Title: Germin-like protein subfamily 2 member 3 (GLP8), Arabidopsis thaliana

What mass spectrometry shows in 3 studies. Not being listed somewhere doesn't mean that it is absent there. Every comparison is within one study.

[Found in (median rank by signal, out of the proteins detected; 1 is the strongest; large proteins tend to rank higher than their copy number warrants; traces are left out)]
mature pollen  #1000 of 3700 (1 study)
seed  #5400 of 7800 (1 study)

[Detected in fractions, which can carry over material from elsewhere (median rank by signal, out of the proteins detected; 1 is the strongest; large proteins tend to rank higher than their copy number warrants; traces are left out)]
pollen, mitochondria  #85 of 880 (1 study)